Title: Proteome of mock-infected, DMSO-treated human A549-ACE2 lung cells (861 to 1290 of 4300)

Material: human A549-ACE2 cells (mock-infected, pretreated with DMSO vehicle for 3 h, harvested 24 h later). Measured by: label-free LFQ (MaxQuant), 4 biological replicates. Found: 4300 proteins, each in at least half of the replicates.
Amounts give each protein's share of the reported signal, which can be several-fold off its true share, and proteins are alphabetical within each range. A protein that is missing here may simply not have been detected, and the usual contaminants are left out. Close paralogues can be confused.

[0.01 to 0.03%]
Gene	Protein
ABCF1	ATP-binding cassette sub-family F member 1
ABCF2	ATP-binding cassette sub-family F member 2
ACADM	Medium-chain specific acyl-CoA dehydrogenase, mitochondrial
ACIN1	Apoptotic chromatin condensation inducer in the nucleus
ACOT13	Acyl-coenzyme A thioesterase 13
ACOT9	Acyl-coenzyme A thioesterase 9, mitochondrial
ACP1	Low molecular weight phosphotyrosine protein phosphatase
ACTR2	Actin-related protein 2
ADH5	Alcohol dehydrogenase class-3
ADK	Adenosine kinase
AFDN	Afadin
AGFG1	Arf-GAP domain and FG repeat-containing protein 1
AGPS	Alkyldihydroxyacetonephosphate synthase, peroxisomal
AIMP2	Aminoacyl tRNA synthase complex-interacting multifunctional protein 2
AK3	GTP:AMP phosphotransferase AK3, mitochondrial
ALDH1B1	Aldehyde dehydrogenase X, mitochondrial
ANP32B	Acidic leucine-rich nuclear phosphoprotein 32 family member B
ANP32E	Acidic leucine-rich nuclear phosphoprotein 32 family member E
AP3B1	AP-3 complex subunit beta-1
APEH	Acylamino-acid-releasing enzyme
API5	Apoptosis inhibitor 5
ARF4	ADP-ribosylation factor 4
ARHGAP18	Rho GTPase-activating protein 18
ARL3	ADP-ribosylation factor-like protein 3
ARPC2	Actin-related protein 2/3 complex subunit 2
ARPC3	Actin-related protein 2/3 complex subunit 3
ARPC5	Actin-related protein 2/3 complex subunit 5
ATP5MK	ATP synthase F(0) complex subunit k, mitochondrial
ATP5PB	ATP synthase peripheral stalk subunit b, mitochondrial
ATP6V1C1	V-type proton ATPase subunit C 1
ATXN10	Ataxin-10
BAG2	BAG family molecular chaperone regulator 2
BAG6	Large proline-rich protein BAG6
BAZ1B	Tyrosine-protein kinase BAZ1B
BCCIP	BRCA2 and CDKN1A-interacting protein
BOLA2	BolA-like protein 2
BRD10	Uncharacterized bromodomain-containing protein 10
BSG	Basigin
BTF3L4	Transcription factor BTF3 homolog 4
CA12	Carbonic anhydrase 12
CALD1	Caldesmon
CAPN1	Calpain-1 catalytic subunit
CAPZA2	F-actin-capping protein subunit alpha-2
CAT	Catalase
CBR3	Carbonyl reductase [NADPH] 3
CBX5	Chromobox protein homolog 5
CD2AP	CD2-associated protein
CD63	CD63 antigen
CD99	CD99 antigen
CDC37	Hsp90 co-chaperone Cdc37
CDC5L	Cell division cycle 5-like protein
CDV3	Protein CDV3 homolog
CEACAM6	Cell adhesion molecule CEACAM6
CHCHD3	MICOS complex subunit MIC19
CHORDC1	Cysteine and histidine-rich domain-containing protein 1
CIAPIN1	Anamorsin
CLPTM1	Putative lipid scramblase CLPTM1
CLPX	ATP-dependent clpX-like chaperone, mitochondrial
CLUH	Clustered mitochondria protein homolog
CNN2	Calponin-2
CNOT1	CCR4-NOT transcription complex subunit 1
CNPY2	Protein canopy homolog 2
COLGALT1	Procollagen galactosyltransferase 1
COPB2	Coatomer subunit beta'
COPE	Coatomer subunit epsilon
COPS2	COP9 signalosome complex subunit 2
COPS4	COP9 signalosome complex subunit 4
COX6B1	Cytochrome c oxidase subunit 6B1
COX6C	Cytochrome c oxidase subunit 6C
CPSF6	Cleavage and polyadenylation specificity factor subunit 6
CPT1A	Carnitine O-palmitoyltransferase 1, liver isoform
CRIP2	Cysteine-rich protein 2
CSNK2A1/CSNK2A3	Casein kinase II subunit alpha
CSTF2	Cleavage stimulation factor subunit 2
CTBP2	C-terminal-binding protein 2
CTDP1	RNA polymerase II subunit A C-terminal domain phosphatase
CUL4B	Cullin-4B
DAP3	Small ribosomal subunit protein mS29
DARS2	Aspartate--tRNA ligase, mitochondrial
DBI	Acyl-CoA-binding protein
DCTN2	Dynactin subunit 2
DCTPP1	dCTP pyrophosphatase 1
DDX19A	ATP-dependent RNA helicase DDX19A
DDX27	Probable ATP-dependent RNA helicase DDX27
DDX42	ATP-dependent RNA helicase DDX42
DHCR7	7-dehydrocholesterol reductase
DIAPH1	Protein diaphanous homolog 1
DNAAF10	Dynein axonemal assembly factor 10
DNAJB1	DnaJ homolog subfamily B member 1
DNAJC7	DnaJ homolog subfamily C member 7
DTYMK	Thymidylate kinase
EBNA1BP2	Probable rRNA-processing protein EBP2
ECI1	Enoyl-CoA delta isomerase 1, mitochondrial
ECPAS	Proteasome adapter and scaffold protein ECM29
EIF1AX	Eukaryotic translation initiation factor 1A, X-chromosomal
EIF2A	Eukaryotic translation initiation factor 2A
EIF2AK2	Interferon-induced, double-stranded RNA-activated protein kinase
EIF3J	Eukaryotic translation initiation factor 3 subunit J
EIF4A3	Eukaryotic initiation factor 4A-III
EIF4E	Eukaryotic translation initiation factor 4E
ELOB	Elongin-B
ELOC	Elongin-C
EMD	Emerin
EML4	Echinoderm microtubule-associated protein-like 4
ENO2	Gamma-enolase
ENSA	Alpha-endosulfine
EPB41L2	Band 4.1-like protein 2
EPS8L2	Epidermal growth factor receptor kinase substrate 8-like protein 2
ERLIN2	Erlin-2
ERO1A	ERO1-like protein alpha
ESYT1	Extended synaptotagmin-1
FADS2	Acyl-CoA 6-desaturase
FARSA	Phenylalanine--tRNA ligase alpha subunit
FARSB	Phenylalanine--tRNA ligase beta subunit
FBL	rRNA 2'-O-methyltransferase fibrillarin
FDXR	NADPH:adrenodoxin oxidoreductase, mitochondrial
FLII	Protein flightless-1 homolog
FLOT2	Flotillin-2
FMC1/LUC7L2	Protein FMC1 homolog
FTSJ3	pre-rRNA 2'-O-ribose RNA methyltransferase FTSJ3
FUBP3	Far upstream element-binding protein 3
G3BP2	Ras GTPase-activating protein-binding protein 2
GALE	UDP-glucose 4-epimerase
GALNT2	Polypeptide N-acetylgalactosaminyltransferase 2
GBA1	Lysosomal acid glucosylceramidase
GBE1	1,4-alpha-glucan-branching enzyme
GFM1	Elongation factor G, mitochondrial
GLO1	Lactoylglutathione lyase
GLOD4	Glyoxalase domain-containing protein 4
GNAI1	Guanine nucleotide-binding protein G(i) subunit alpha-1
GNB1	Guanine nucleotide-binding protein G(I)/G(S)/G(T) subunit beta-1
GNB2	Guanine nucleotide-binding protein G(I)/G(S)/G(T) subunit beta-2
GOLGB1	Golgin subfamily B member 1
GPD2	Glycerol-3-phosphate dehydrogenase, mitochondrial
GPRC5A	Retinoic acid-induced protein 3
GSTK1	Glutathione S-transferase kappa 1
GTPBP4	GTP-binding protein 4
H1-0	Histone H1.0
H1-10	Histone H1.10
HADH	Hydroxyacyl-coenzyme A dehydrogenase, mitochondrial
HEATR1	HEAT repeat-containing protein 1
HEXB	Beta-hexosaminidase subunit beta
HGS	Hepatocyte growth factor-regulated tyrosine kinase substrate
HK1	Hexokinase-1
HKDC1	Hexokinase HKDC1
HSD17B12	Very-long-chain 3-oxoacyl-CoA reductase
HSDL2	Hydroxysteroid dehydrogenase-like protein 2
IDH3B	Isocitrate dehydrogenase [NAD] subunit beta, mitochondrial
IGF2R	Cation-independent mannose-6-phosphate receptor
IKBIP	Inhibitor of nuclear factor kappa-B kinase-interacting protein
IL18	Interleukin-18
IPO4	Importin-4
IPO9	Importin-9
ITGA3	Integrin alpha-3
ITGAV	Integrin alpha-V
ITPA	Inosine triphosphate pyrophosphatase
KLC1	Kinesin light chain 1
KPNA4	Importin subunit alpha-3
LACTB2	Endoribonuclease LACTB2
LAMA5	Laminin subunit alpha-5
LAMB1	Laminin subunit beta-1
LAMC1	Laminin subunit gamma-1
LAMP1	Lysosome-associated membrane glycoprotein 1
LBR	Delta(14)-sterol reductase LBR
LRRC47	Leucine-rich repeat-containing protein 47
MAGED2	Melanoma-associated antigen D2
MAGOHB/MAGOH	Protein mago nashi homolog 2
MANF	Mesencephalic astrocyte-derived neurotrophic factor
MAP2K2	Dual specificity mitogen-activated protein kinase kinase 2
MAP7	Ensconsin
MAT2B	Methionine adenosyltransferase 2 subunit beta
MAVS	Mitochondrial antiviral-signaling protein
MESD	LRP chaperone MESD
METAP2	Methionine aminopeptidase 2
MGST3	Glutathione S-transferase 3, mitochondrial
MLEC	Malectin
MRE11	Double-strand break repair protein MRE11
MRPL11	Large ribosomal subunit protein uL11m
MRPL46	Large ribosomal subunit protein mL46
MTPN	Myotrophin
MTUS1	Microtubule-associated tumor suppressor 1
MUC5B	Mucin-5B
MYO1E	Unconventional myosin-Ie
NAA50	N-alpha-acetyltransferase 50
NANS	N-acetylneuraminate-9-phosphate synthase
NAPA	Alpha-soluble NSF attachment protein
NAXE	NAD(P)H-hydrate epimerase
NCAPD2	Condensin complex subunit 1
NCAPH	Condensin complex subunit 2
NCEH1	Neutral cholesterol ester hydrolase 1
NDUFA4	Cytochrome c oxidase subunit NDUFA4
NDUFS3	NADH dehydrogenase [ubiquinone] iron-sulfur protein 3, mitochondrial
NHERF2	Na(+)/H(+) exchange regulatory cofactor NHE-RF2
NMT1	Glycylpeptide N-tetradecanoyltransferase 1
NOMO2/NOMO3	BOS complex subunit NOMO2
NOP58	Nucleolar protein 58
NPC1	NPC intracellular cholesterol transporter 1
NRCAM	Neuronal cell adhesion molecule
NSDHL	Sterol-4-alpha-carboxylate 3-dehydrogenase, decarboxylating
NSF	Vesicle-fusing ATPase
NUCB1	Nucleobindin-1
NUDT5	ADP-sugar pyrophosphatase
NUP133	Nuclear pore complex protein Nup133
NUP98	Nuclear pore complex protein Nup98-Nup96
OAS3	2'-5'-oligoadenylate synthase 3
OAT	Ornithine aminotransferase, mitochondrial
OXSR1	Serine/threonine-protein kinase OSR1
PABPN1	Polyadenylate-binding protein 2
PACSIN2	Protein kinase C and casein kinase substrate in neurons protein 2
PAFAH1B3	Platelet-activating factor acetylhydrolase IB subunit alpha1
PAIP1	Polyadenylate-binding protein-interacting protein 1
PAK2	Serine/threonine-protein kinase PAK 2
PBK	Lymphokine-activated killer T-cell-originated protein kinase
PC	Pyruvate carboxylase, mitochondrial
PCM1	Pericentriolar material 1 protein
PCMT1	Protein-L-isoaspartate(D-aspartate) O-methyltransferase
PCNP	PEST proteolytic signal-containing nuclear protein
PDAP1	28 kDa heat- and acid-stable phosphoprotein
PFDN1	Prefoldin subunit 1
PFDN2	Prefoldin subunit 2
PFDN5	Prefoldin subunit 5
PFDN6	Prefoldin subunit 6
PFKM	ATP-dependent 6-phosphofructokinase, muscle type
PGAM5	Serine/threonine-protein phosphatase PGAM5, mitochondrial
PGRMC2	Membrane-associated progesterone receptor component 2
PICALM	Phosphatidylinositol-binding clathrin assembly protein
PITRM1	Presequence protease, mitochondrial
PLAA	Phospholipase A-2-activating protein
PLOD2	Procollagen-lysine,2-oxoglutarate 5-dioxygenase 2
PLS1	Plastin-1
PMM2	Phosphomannomutase 2
PNN	Pinin
PNPT1	Polyribonucleotide nucleotidyltransferase 1, mitochondrial
PPA2	Inorganic pyrophosphatase 2, mitochondrial
PPID	Peptidyl-prolyl cis-trans isomerase D
PPP1R9A	Neurabin-1
PPP2R2A	Serine/threonine-protein phosphatase 2A 55 kDa regulatory subunit B alpha isoform
PRMT5	Protein arginine N-methyltransferase 5
PRPF3	U4/U6 small nuclear ribonucleoprotein Prp3
PRPF40A	Pre-mRNA-processing factor 40 homolog A
PRPF6	Pre-mRNA-processing factor 6
PRPS1	Ribose-phosphate pyrophosphokinase 1
PSIP1	PC4 and SFRS1-interacting protein
PSMB3	Proteasome subunit beta type-3
PSMD9	26S proteasome non-ATPase regulatory subunit 9
PTGES2	Prostaglandin E synthase 2
PTMA	Prothymosin alpha
PTPA	Serine/threonine-protein phosphatase 2A activator
RAB4A	Ras-related protein Rab-4A
RABGGTA	Geranylgeranyl transferase type-2 subunit alpha
RAC1/RAC3	Ras-related C3 botulinum toxin substrate 1
RANBP1	Ran-specific GTPase-activating protein
RBBP4	Histone-binding protein RBBP4
RBM4	RNA-binding protein 4
RNF213	E3 ubiquitin-protein ligase RNF213
ROCK2	Rho-associated protein kinase 2
RPL15	Large ribosomal subunit protein eL15
RPL21	Large ribosomal subunit protein eL21
RPL30	Large ribosomal subunit protein eL30
RPS23	Small ribosomal subunit protein uS12
RRM1	Ribonucleoside-diphosphate reductase large subunit
RTRAF	RNA transcription, translation and transport factor protein
S100A13	Protein S100-A13
SARS1	Serine--tRNA ligase, cytoplasmic
SART3	Spliceosome associated factor 3, U4/U6 recycling protein
SCAMP3	Secretory carrier-associated membrane protein 3
SCD	Stearoyl-CoA desaturase
SCRIB	Protein scribble homolog
SCRN1	Secernin-1
SDHB	Succinate dehydrogenase [ubiquinone] iron-sulfur subunit, mitochondrial
SEC13	Protein SEC13 homolog
SEC16A	Protein transport protein Sec16A
SEC22B	Vesicle-trafficking protein SEC22b
SEC24C	Protein transport protein Sec24C
SEC61B	Protein transport protein Sec61 subunit beta
SEPTIN11	Septin-11
SF3A3	Splicing factor 3A subunit 3
SKP1	S-phase kinase-associated protein 1
SLC25A11	Mitochondrial 2-oxoglutarate/malate carrier protein
SLC25A24	Mitochondrial adenyl nucleotide antiporter SLC25A24
SMARCA5	SWI/SNF-related matrix-associated actin-dependent regulator of chromatin subfamily A member 5
SMARCC2	SWI/SNF complex subunit SMARCC2
SMS	Spermine synthase
SNRPB2	U2 small nuclear ribonucleoprotein B''
SNRPF	Small nuclear ribonucleoprotein F
SNU13	NHP2-like protein 1
SNX1	Sorting nexin-1
SNX2	Sorting nexin-2
SON	Protein SON
SRM	Spermidine synthase
SRP54	Signal recognition particle subunit SRP54
SRP72	Signal recognition particle subunit SRP72
SRPRB	Signal recognition particle receptor subunit beta
SSR1	Translocon-associated protein subunit alpha
STAU1	Double-stranded RNA-binding protein Staufen homolog 1
STOM	Stomatin
SUCLA2	Succinate--CoA ligase [ADP-forming] subunit beta, mitochondrial
SUGT1	Protein SGT1 homolog
SYAP1	Synapse-associated protein 1
TACC2	Transforming acidic coiled-coil-containing protein 2
TARDBP	TAR DNA-binding protein 43
TBCA	Tubulin-specific chaperone A
TCERG1	Transcription elongation regulator 1
TIMM44	Mitochondrial import inner membrane translocase subunit TIM44
TIMM50	Mitochondrial import inner membrane translocase subunit TIM50
TIPRL	TIP41-like protein
TMOD3	Tropomodulin-3
TOMM22	Mitochondrial import receptor subunit TOM22 homolog
TOP2A	DNA topoisomerase 2-alpha
TOR1AIP1	Torsin-1A-interacting protein 1
TP53BP1	TP53-binding protein 1
TPM2	Tropomyosin beta chain
TRA2B	Transformer-2 protein homolog beta
TRMT10C	tRNA methyltransferase 10 homolog C
TSFM	Elongation factor Ts, mitochondrial
TUBB2B	Tubulin beta-2B chain
TWF1	Twinfilin-1
TXNDC17	Thioredoxin domain-containing protein 17
UBE2L3/UBE2L5	Ubiquitin-conjugating enzyme E2 L3
UBE2M	NEDD8-conjugating enzyme Ubc12
UGGT1	UDP-glucose:glycoprotein glucosyltransferase 1
UNC45A	Protein unc-45 homolog A
UPF1	Regulator of nonsense transcripts 1
UQCRQ	Cytochrome b-c1 complex subunit 8
USO1	General vesicular transport factor p115
USP7	Ubiquitin carboxyl-terminal hydrolase 7
USP9X	Ubiquitin carboxyl-terminal hydrolase 9X
VAPB	Vesicle-associated membrane protein-associated protein B/C
VASP	Vasodilator-stimulated phosphoprotein
VPS26A	Vacuolar protein sorting-associated protein 26A
VPS29	Vacuolar protein sorting-associated protein 29
WARS1	Tryptophan--tRNA ligase, cytoplasmic
YTHDF3	YTH domain-containing family protein 3
ZFR	Zinc finger RNA-binding protein
ZYX	Zyxin

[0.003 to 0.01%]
Gene	Protein name
ACAA1	3-ketoacyl-CoA thiolase, peroxisomal
ADSL	Adenylosuccinate lyase
AFAP1	Actin filament-associated protein 1
AGRN	Agrin
AK1	Adenylate kinase isoenzyme 1
ALDH3B1	Aldehyde dehydrogenase family 3 member B1
ANKHD1	Ankyrin repeat and KH domain-containing protein 1
ANXA6	Annexin A6
AP1B1	AP-1 complex subunit beta-1
AP2A1	AP-2 complex subunit alpha-1
ATP1B1	Sodium/potassium-transporting ATPase subunit beta-1
ATP6V1E1	V-type proton ATPase subunit E 1
CD2BP2	CD2 antigen cytoplasmic tail-binding protein 2
CLIC4	Chloride intracellular channel protein 4
CLU	Clusterin
CMPK1	UMP-CMP kinase
CNN3	Calponin-3
CPSF2	Cleavage and polyadenylation specificity factor subunit 2
CYB5R3	NADH-cytochrome b5 reductase 3
CYFIP1	Cytoplasmic FMR1-interacting protein 1
DBN1	Drebrin
DBNL	Drebrin-like protein
DDX23	Probable ATP-dependent RNA helicase DDX23
DDX24	ATP-dependent RNA helicase DDX24
DNAJC9	DnaJ homolog subfamily C member 9
EIF3M	Eukaryotic translation initiation factor 3 subunit M
EPHA2	Ephrin type-A receptor 2
EWSR1	RNA-binding protein EWS
FKBP10	Peptidyl-prolyl cis-trans isomerase FKBP10
GEMIN5	Gem-associated protein 5
GLG1	Golgi apparatus protein 1
GNAS	Guanine nucleotide-binding protein G(s) subunit alpha isoforms XLas
GPS1	COP9 signalosome complex subunit 1
GRSF1	G-rich sequence factor 1
IGF2BP3	Insulin-like growth factor 2 mRNA-binding protein 3
KIF23	Kinesin-like protein KIF23
LAMP2	Lysosome-associated membrane glycoprotein 2
LPP	Lipoma-preferred partner
MAPK1	Mitogen-activated protein kinase 1
MCCC2	Methylcrotonoyl-CoA carboxylase beta chain, mitochondrial
ME2	NAD-dependent malic enzyme, mitochondrial
MRPS27	Small ribosomal subunit protein mS27
MRTO4	mRNA turnover protein 4 homolog
MTA2	Metastasis-associated protein MTA2
MTHFD2	Bifunctional methylenetetrahydrofolate dehydrogenase/cyclohydrolase, mitochondrial
NAGK	N-acetyl-D-glucosamine kinase
NAT10	RNA cytidine acetyltransferase
NCSTN	Nicastrin
NDUFB10	NADH dehydrogenase [ubiquinone] 1 beta subcomplex subunit 10
NDUFS2	NADH dehydrogenase [ubiquinone] iron-sulfur protein 2, mitochondrial
NDUFV2	NADH dehydrogenase [ubiquinone] flavoprotein 2, mitochondrial
NRDC	Nardilysin
NUP153	Nuclear pore complex protein Nup153
NUP210	Nuclear pore membrane glycoprotein 210
PDCD10	Programmed cell death protein 10
PES1	Pescadillo homolog
PGP	Glycerol-3-phosphate phosphatase
PKP3	Plakophilin-3
PMVK	Phosphomevalonate kinase
PRMT1	Protein arginine N-methyltransferase 1
PRPF31	U4/U6 small nuclear ribonucleoprotein Prp31
PSMD5	26S proteasome non-ATPase regulatory subunit 5
PTPN11	Tyrosine-protein phosphatase non-receptor type 11
RAB11FIP1	Rab11 family-interacting protein 1
RAB27B	Ras-related protein Rab-27B
RBM12	RNA-binding protein 12
REEP5	Receptor expression-enhancing protein 5
RETSAT	All-trans-retinol 13,14-reductase
RFC2	Replication factor C subunit 2
SART1	U4/U6.U5 tri-snRNP-associated protein 1
SCFD1	Sec1 family domain-containing protein 1
SEC23A	Protein transport protein Sec23A
SEC23IP	SEC23-interacting protein
SLIRP	SRA stem-loop-interacting RNA-binding protein, mitochondrial
SNRPE	Small nuclear ribonucleoprotein E
SNW1	SNW domain-containing protein 1
SNX5	Sorting nexin-5
SORD	Sorbitol dehydrogenase
STK24	Serine/threonine-protein kinase 24
SUMF2	Inactive C-alpha-formylglycine-generating enzyme 2
SYNGR2	Synaptogyrin-2
TBCE	Tubulin-specific chaperone E
TMED2	Transmembrane emp24 domain-containing protein 2
TMED4	Transmembrane emp24 domain-containing protein 4
TMED9	Transmembrane emp24 domain-containing protein 9
TMX2	Thioredoxin-related transmembrane protein 2
TOMM40	Mitochondrial import receptor subunit TOM40 homolog
TRIM16	Tripartite motif-containing protein 16
TRMT112	Multifunctional methyltransferase subunit TRM112-like protein
TWF2	Twinfilin-2
UBE2K	Ubiquitin-conjugating enzyme E2 K
UBXN1	UBX domain-containing protein 1
UMPS	Uridine 5'-monophosphate synthase
VAMP3	Vesicle-associated membrane protein 3
VBP1	Prefoldin subunit 3